Title: Homo sapiens Transformation/transcription domain-associated protein (TRRAP) [Q9Y4A5] (entries 1 to 217 of 651)

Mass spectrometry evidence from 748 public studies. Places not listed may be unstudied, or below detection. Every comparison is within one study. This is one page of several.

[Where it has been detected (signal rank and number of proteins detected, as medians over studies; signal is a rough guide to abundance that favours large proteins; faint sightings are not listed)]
• D283 Med cells [no. 100 of 9600 (1 study)]
• OCI-Ly1 cells [no. 150 of 7900 (1 study)]
• MDA-MB-231-LM2 cells [no. 160 of 5600 (1 study)]
• iPSC-derived neural cells [no. 230 of 8300 (1 study)]
• SK-BR-3 cells [no. 190 of 5600 (1 study)]
• TEX cells [no. 220 of 6800 (1 study)]
• cervical squamous cell carcinoma cells [no. 250 of 6300 (1 study)]
• NCI-H929 cells [no. 310 of 8500 (1 study)]
• NALM-6 cells [no. 310 of 8100 (1 study)]
• iPSC-derived midbrain progenitor cells [no. 290 of 6700 (1 study)]
• JJN-3 cells [no. 370 of 8400 (1 study)]
• iPSC-derived neuronal cells [no. 380 of 7600 (1 study)]
• MEL202 R625G-DEG cells [no. 390 of 7900 (1 study)]
• THP-1 macrophages (Homo sapiens with Vaccinia virus) [no. 490 of 7200 (1 study)]
• KBM-7 cells [no. 540 of 7500 (1 study)]
• LM2 cells [no. 540 of 7400 (1 study)]
• Flp-In 293 cells [no. 550 of 7700 (1 study)]
• LNCaP AI cells [no. 550 of 6700 (1 study)]
• HCCLM3 cells [no. 550 of 5800 (1 study)]
• NCI-H1568 cells [no. 610 of 7200 (1 study)]
• cardiac organoids [no. 590 of 6600 (1 study)]
• fibroblasts (Homo sapiens with Human betaherpesvirus 5) [no. 620 of 6900 (1 study)]
• K029A cells [no. 640 of 6600 (1 study)]
• SNU-C5 cells (Homo sapiens with Escherichia coli) [no. 790 of 9100 (1 study)]
• HFFF-TERT fibroblasts (Homo sapiens with human cytomegalovirus) [no. 660 of 5800 (1 study)]
• SNU-C5 cells [no. 780 of 8000 (1 study)]
• primary hepatocytes [no. 380 of 1700 (1 study)]
• patient-derived glioblastoma cells [no. 630 of 4100 (1 study)]
• embryonic stem cells [no. 840 of 7200 (5 studies, 580 to 4600)]
• embryoid bodies [no. 840 of 7200 (1 study)]
• BT-20 cells [no. 900 of 8100 (1 study)]
• cultured breast cell line [no. 870 of 6900 (1 study)]
• LS180 cells [no. 1100 of 11000 (1 study)]
• ovarian clear cell carcinoma cells [no. 840 of 6100 (1 study)]
• renal proximal tubular epithelial cells (Homo sapiens with BK polyomavirus) [no. 990 of 7500 (1 study)]
• urothelial cells (Homo sapiens with BK polyomavirus) [no. 1000 of 7500 (1 study)]
• 1321N1 cells [no. 1200 of 11000 (1 study)]
• NBL-S cells [no. 740 of 3900 (1 study)]
• ARPE-19 cells [no. 1100 of 8300 (1 study)]
• renal proximal tubular epithelial cells [no. 1000 of 7500 (1 study)]
• HL-60 cells [no. 920 of 5700 (3 studies, 400 to 1400)]
• TIG-3 cells [no. 1000 of 6700 (1 study)]
• urothelial cells [no. 1100 of 7500 (1 study)]
• COR-L24 cells [no. 1200 of 8500 (1 study)]
• MCF7 and T47D cells [no. 1100 of 7400 (1 study)]
• mesangial cells [no. 1100 of 6800 (1 study)]
• Hep3B2.1-7 cells [no. 1100 of 6600 (1 study)]
• tonsil [no. 930 of 5000 (1 study)]
• Merkel cell carcinoma xenograft tumor (Homo sapiens with Mus musculus) [no. 1400 of 11000 (1 study)]
• KYSE-270 cells [no. 1200 of 8300 (1 study)]
• A549-hACE2 cells (Homo sapiens with Severe acute respiratory syndrome coronavirus 2) [no. 1100 of 6700 (1 study)]
• HT-1080 cells [no. 1300 of 8500 (2 studies, 1100 to 1400)]
• A549 cells (Homo sapiens with Simian adenovirus Y25 with Severe acute respiratory syndrome coronavirus 2) [no. 1100 of 6400 (1 study)]
• A549-hACE2 cells [no. 1100 of 6700 (1 study)]
• MFM223 and MDA-MB-231 cells [no. 1200 of 6900 (1 study)]
• SNU-423 cells [no. 1200 of 6600 (1 study)]
• Huh7 cells (Homo sapiens with Severe acute respiratory syndrome coronavirus 2) [no. 1200 of 7600 (1 study)]
• SK-MEL-28 cells [no. 1500 of 11000 (1 study)]
• HMy2.C1R cells [no. 1300 of 7700 (1 study)]
• NLF cells [no. 870 of 3600 (1 study)]
• TT cells [no. 1300 of 8100 (1 study)]
• Huh7 cells (Homo sapiens with MERS coronavirus) [no. 1200 of 6900 (1 study)]
• osteosarcoma cells [no. 1300 of 7100 (1 study)]
• MOLT-4 cells [no. 1100 of 5600 (2 studies, 800 to 1400)]
• cultured cancer cells [no. 1400 of 8300 (1 study)]
• GP2d cells [no. 1200 of 6200 (1 study)]
• bone marrow mesenchymal stem cells [no. 1300 of 7100 (1 study)]
• AsPC-1 cells [no. 1100 of 5300 (2 studies, 850 to 1400)]
• naive T cells [no. 1100 of 5400 (1 study)]
• HFFF-TERT fibroblasts (Homo sapiens with Human betaherpesvirus 5) [no. 1300 of 7000 (2 studies, 810 to 1800)]
• SU.86.86 cells [no. 1400 of 7900 (1 study)]
• 293T cells (Homo sapiens with Severe acute respiratory syndrome coronavirus 2) [no. 1400 of 7600 (1 study)]
• medulloblastoma [no. 1400 of 7700 (2 studies, 1100 to 1700)]
• T-ALL cells [no. 1400 of 7500 (1 study)]
• PNT1A cells [no. 1200 of 5300 (1 study)]
• MelJuSo cells [no. 1200 of 5000 (2 studies, 920 to 1400)]
• T-REx-293 cells [no. 1400 of 7100 (2 studies, 800 to 1900)]
• ML-2 cells [no. 1200 of 5800 (1 study)]
• hTERT RPE-1 cells [no. 1500 of 7800 (2 studies, 960 to 2000)]
• brain organoids (Homo sapiens with Oropouche virus) [no. 1200 of 5200 (1 study)]
• giant cell tumor of bone cells [no. 1400 of 7000 (1 study)]
• fibroblasts (Homo sapiens with Murine respirovirus) [no. 1400 of 7300 (1 study)]
• A549 cells (Homo sapiens with Influenza B virus) [no. 1200 of 5300 (1 study)]
• A549 cells (Homo sapiens with Human adenovirus C serotype 5) [no. 1300 of 5600 (1 study)]
• dermal microvascular endothelial cells [no. 1400 of 6700 (2 studies, 1100 to 1600)]
• RS4;11 cells [no. 1300 of 5800 (1 study)]
• colorectal cancer organoids [no. 1400 of 6300 (2 studies, 1200 to 1500)]
• memory T cells [no. 1300 of 5500 (1 study)]
• N/TERT-1 keratinocytes [no. 1400 of 6900 (1 study)]
• osteoblasts [no. 1500 of 7100 (1 study)]
• peripheral blood mononuclear cells [no. 1400 of 5900 (3 studies, 600 to 1400)]
• 451Lu cells [no. 1100 of 4000 (1 study)]
• WaGa cells (Homo sapiens with Merkel cell polyomavirus) [no. 1200 of 4200 (1 study)]
• KM12L4a cells [no. 1300 of 5600 (1 study)]
• 1BR3-hTERT cells [no. 1600 of 7400 (1 study)]
• RC-K8 cells [no. 1600 of 7800 (1 study)]
• SK-N-BE(2) cells (Homo sapiens with Human alphaherpesvirus 3) [no. 1400 of 5600 (1 study)]
• RH36 cells [no. 1200 of 4300 (1 study)]
• CD34+ hematopoietic stem/progenitor cells [no. 1600 of 7000 (1 study)]
• GAMG cells [no. 1600 of 7000 (2 studies, 1300 to 1900)]
• OE33 cells [no. 1300 of 4600 (2 studies, 1200 to 1400)]
• medulloblastoma tumor [no. 1700 of 8300 (1 study)]
• NB1 cells [no. 1800 of 8300 (2 studies, 530 to 3000)]
• iPSC-derived cardiac cells [no. 1600 of 6800 (1 study)]
• low-grade serous ovarian cancer cells [no. 1100 of 3400 (1 study)]
• Ewing sarcoma xenograft tumors (Homo sapiens with Mus musculus) [no. 1500 of 5600 (1 study)]
• Huh7 cells (Homo sapiens with SARS coronavirus) [no. 1600 of 6500 (1 study)]
• MKL-1 cells (Homo sapiens with Merkel cell polyomavirus) [no. 1200 of 3900 (1 study)]
• fibroblasts (Homo sapiens with human cytomegalovirus) [no. 1600 of 6600 (1 study)]
• lentoid bodies [no. 1900 of 8700 (1 study)]
• induced neurons [no. 1700 of 7600 (3 studies, 1500 to 2900)]
• THP-1 cells [no. 1500 of 5900 (13 studies, middle half 940 to 3100)]
• A549-ACE2 cells (Homo sapiens with Severe acute respiratory syndrome coronavirus 2) [no. 1500 of 5700 (3 studies, 1500 to 3000)]
• T24 cells [no. 1500 of 5700 (3 studies, 1000 to 3400)]
• LS1034 cells [no. 1800 of 7900 (1 study)]
• Flp-In T-REx 293 cells [no. 1900 of 8300 (1 study)]
• pleura [no. 1500 of 5500 (1 study)]
• A-498 cells [no. 1800 of 7400 (1 study)]
• A549-ACE2 cells (Homo sapiens with Severe acute respiratory syndrome-related coronavirus) [no. 1600 of 5700 (1 study)]
• A549-ACE2 cells [no. 1500 of 5700 (3 studies, 1300 to 2800)]
• EOL-1 cells [no. 1600 of 5900 (1 study)]
• SF188 cells [no. 1100 of 2800 (1 study)]
• MCF10A cells [no. 1800 of 7200 (5 studies, 190 to 4300)]
• MCF-7 cells [no. 1700 of 6400 (21 studies, middle half 830 to 2300)]
• BT-549 cells [no. 1800 of 7200 (2 studies, 1700 to 1800)]
• KG-1 cells [no. 1600 of 6000 (1 study)]
• induced pluripotent stem cells [no. 1900 of 7700 (15 studies, middle half 1800 to 2900)]
• Ewing sarcoma cells [no. 1800 of 7300 (1 study)]
• stem cell-derived cerebral organoids [no. 1600 of 5600 (1 study)]
• ME-1 cells [no. 1600 of 5800 (1 study)]
• MAST109 cells [no. 2000 of 8700 (1 study)]
• MD55A3 cells [no. 1900 of 7700 (1 study)]
• QH cells [no. 1300 of 3500 (1 study)]
• HEK293T cells [no. 1600 of 5700 (33 studies, middle half 1100 to 2600)]
• GSC456 glioblastoma stem cells [no. 1800 of 7000 (1 study)]
• MM6 cells [no. 1700 of 5900 (1 study)]
• Mast97 cells [no. 2100 of 8700 (1 study)]
• HLE-B3 cells [no. 1500 of 4600 (1 study)]
• SH-SY5Y cells [no. 1900 of 7500 (13 studies, middle half 1100 to 2800)]
• MDA-MB-468 cells [no. 1700 of 6200 (4 studies, 190 to 2200)]
• PLB-985 cells [no. 1700 of 5900 (1 study)]
• U2OS cells [no. 1800 of 6500 (14 studies, middle half 780 to 2600)]
• OCI-AML5 cells [no. 1700 of 5900 (1 study)]
• cancer cell lines [no. 1900 of 6900 (2 studies, 1500 to 2200)]
• acute myeloid leukemia cells [no. 1500 of 4300 (1 study)]
• Kasumi-1 cells [no. 1500 of 4500 (3 studies, 1500 to 2200)]
• skin mast cells [no. 1200 of 2900 (1 study)]
• RKO cells [no. 1700 of 5600 (8 studies, middle half 1500 to 2100)]
• HT-29 cells [no. 2000 of 8300 (4 studies, 450 to 3400)]
• SKM-1 cells [no. 1700 of 6000 (1 study)]
• U937 cells [no. 1800 of 6100 (4 studies, 700 to 2000)]
• peripheral blood leukemia cells [no. 1700 of 5600 (3 studies, 1400 to 1800)]
• kidney tubular epithelial cells [no. 2200 of 9200 (1 study)]
• PL-21 cells [no. 1700 of 5700 (1 study)]
• 293T cells [no. 1700 of 5400 (2 studies, 1300 to 2000)]
• CD4+CCR6+ T cells [no. 1600 of 5000 (1 study)]
• OCI-AML3 cells [no. 1500 of 4100 (3 studies, 1400 to 2500)]
• Mono-Mac-6 cells [no. 1800 of 6000 (1 study)]
• SIG-M5 cells [no. 1800 of 5800 (1 study)]
• U1 cells (Homo sapiens with Human immunodeficiency virus 1) [no. 1900 of 6400 (1 study)]
• HFFF2 cells (Homo sapiens with Human betaherpesvirus 5) [no. 1900 of 6800 (1 study)]
• MOLM-13 cells [no. 1800 of 5800 (3 studies, 1500 to 3100)]
• OV231 cells [no. 2000 of 7200 (1 study)]
• HAP1 cells [no. 2000 of 7100 (10 studies, middle half 1300 to 2500)]
• HPAC cells [no. 1900 of 6100 (1 study)]
• AML blasts [no. 1800 of 5800 (2 studies, 1600 to 2000)]
• SD-1 cells [no. 1800 of 5700 (1 study)]
• Panc 10.05 cells [no. 1800 of 5500 (1 study)]
• germinal vesicle oocytes [no. 1900 of 6000 (1 study)]
• adipose tissue mast cells [no. 1300 of 3000 (1 study)]
• JeKo-1 cells [no. 1800 of 5500 (1 study)]
• hematopoietic stem cells [no. 1400 of 3500 (1 study)]
• CHP-212 cells [no. 1100 of 1900 (1 study)]
• A549 cells (Homo sapiens with Influenza A virus) [no. 2100 of 7100 (4 studies, 940 to 2600)]
• SW620 cells [no. 2000 of 6700 (4 studies, 1500 to 3600)]
• Huh7 cells [no. 2100 of 7400 (9 studies, middle half 1100 to 3100)]
• RCC4 cells [no. 2000 of 6300 (1 study)]
• foreskin fibroblasts [no. 2100 of 7200 (1 study)]
• SK-MEL-2 cells [no. 2000 of 6600 (1 study)]
• CD4+ T cells [no. 2200 of 7700 (2 studies, 1600 to 2700)]
• HEL92.1.7 cells [no. 1900 of 5800 (1 study)]
• KCNR cells [no. 2300 of 8700 (1 study)]
• iPSC-derived microglia [no. 2100 of 6700 (2 studies, 1400 to 2700)]
• cortical plate [no. 1300 of 2600 (1 study)]
• neural stem cells [no. 2300 of 8400 (2 studies, 1900 to 2700)]
• peripheral blood AML blasts [no. 1900 of 5500 (1 study)]
• UT-7 cells [no. 1900 of 5900 (1 study)]
• 22Rv1 cells [no. 1800 of 5200 (7 studies, 1100 to 3900)]
• monocyte-derived macrophages [no. 1900 of 5700 (3 studies, 1700 to 3700)]
• VM-Cub-1 cells [no. 1200 of 2400 (1 study)]
• Calu-3 cells (Homo sapiens with Severe acute respiratory syndrome coronavirus 2) [no. 2200 of 7400 (3 studies, 1500 to 4400)]
• Ishikawa cells [no. 2100 of 6800 (1 study)]
• monocytes [no. 1600 of 3900 (1 study)]
• A375 cells [no. 2000 of 6100 (11 studies, middle half 1300 to 2300)]
• SET-2 cells [no. 2000 of 5900 (1 study)]
• tumor pericytes [no. 1900 of 5600 (1 study)]
• Caco-2 cells (Homo sapiens with Severe acute respiratory syndrome coronavirus 2) [no. 2100 of 6300 (2 studies, 1900 to 2300)]
• gastric cancer cell lines [no. 2300 of 7500 (1 study)]
• pluripotent stem cells [no. 2000 of 5600 (1 study)]
• A673 cells [no. 2000 of 5900 (2 studies, 1200 to 2900)]
• PeTa cells [no. 1600 of 3700 (1 study)]
• HCT116 cells [no. 2100 of 6000 (25 studies, middle half 1400 to 2900)]
• NCI-H660 cells [no. 2600 of 9500 (1 study)]
• KG-1a cells [no. 2100 of 6000 (1 study)]
• KM12 cells [no. 2000 of 5500 (2 studies)]
• naive pluripotent stem cells [no. 1700 of 4300 (1 study)]
• Caco-2 cells [no. 2100 of 6000 (4 studies, 830 to 2400)]
• HFFF-TERT fibroblasts [no. 2200 of 6900 (2 studies, 1500 to 3000)]
• bone marrow plasma cells [no. 2100 of 5900 (1 study)]
• SCaBER cells [no. 2000 of 5400 (1 study)]
• T2 cells [no. 1900 of 4700 (1 study)]
• MIA PaCa-2 cells [no. 2100 of 6100 (7 studies, 640 to 3800)]
• cancer-associated fibroblasts [no. 2200 of 6700 (2 studies, 2000 to 2500)]
• OVCAR-3 cells [no. 2500 of 8700 (2 studies, 1600 to 3500)]
• RD cells [no. 2400 of 7700 (2 studies, 1600 to 3200)]
• ventricular zone [no. 1400 of 2600 (1 study)]
• HSMM-C3 cells [no. 1800 of 4100 (1 study)]